TMEM43 (Transmembrane protein 43), Equus caballus

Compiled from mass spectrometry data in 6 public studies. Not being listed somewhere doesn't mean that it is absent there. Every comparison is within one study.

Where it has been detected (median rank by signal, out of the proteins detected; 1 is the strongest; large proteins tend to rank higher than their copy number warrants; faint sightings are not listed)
deep digital flexor tendon: #180 of 3900 (1 study)
superficial digital flexor tendon: #220 of 4600 (1 study)
common digital extensor tendon: #230 of 3800 (1 study)
articular cartilage: #600 of 3000 (1 study)
myofibroblasts: #740 of 3200 (1 study)
left ventricle: #1100 of 4500 (1 study)
right ventricle: #1300 of 4600 (1 study)
right atrium: #1500 of 3900 (2 studies, 1000 to 2100)
left atrium: #1400 of 3100 (3 studies, 1300 to 1900)